Title: PA3535, Probable serine protease in Pseudomonas aeruginosa

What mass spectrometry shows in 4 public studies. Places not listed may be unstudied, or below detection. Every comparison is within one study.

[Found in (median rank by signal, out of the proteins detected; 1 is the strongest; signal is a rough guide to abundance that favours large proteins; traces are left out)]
- cultured cells | rank 2000 of 3300 (4 studies, 910 to 2100)

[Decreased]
- Pseudomonas aeruginosa cultured in LB medium to early stationary phase | oxaborole-resistant mutant 5 vs wild type | 1.7-fold (n=4)
- Pseudomonas aeruginosa cultured in LB medium to early stationary phase | oxaborole-resistant mutant 7 vs wild type | 1.6-fold (n=4)
- Pseudomonas aeruginosa cultured in LB medium to early stationary phase | oxaborole-resistant mutant 10 vs wild type | 1.8-fold (n=4)
- Pseudomonas aeruginosa cultured in LB medium to early stationary phase | oxaborole-resistant mutant 11 vs wild type | 1.6-fold (n=4)